**NADH dehydrogenase [ubiquinone] 1 beta subcomplex subunit 2, mitochondrial (NDUFB2) in Bos taurus [Q02374]**

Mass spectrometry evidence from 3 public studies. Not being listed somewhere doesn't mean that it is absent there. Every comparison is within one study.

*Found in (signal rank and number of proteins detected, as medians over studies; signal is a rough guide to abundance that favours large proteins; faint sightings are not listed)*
- myoblasts	#560 of 4800 (1 study)
- kidney	#3300 of 5200 (1 study)

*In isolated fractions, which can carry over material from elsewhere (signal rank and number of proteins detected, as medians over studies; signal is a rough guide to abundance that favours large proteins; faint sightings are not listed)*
- heart, mitochondria	#220 of 3500 (1 study)

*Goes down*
- conventional differentiation medium vs undifferentiated myoblasts in myoblast medium, in primary bovine myoblast lines derived from skeletal muscle and expanded in culture: 2.1-fold (n=2)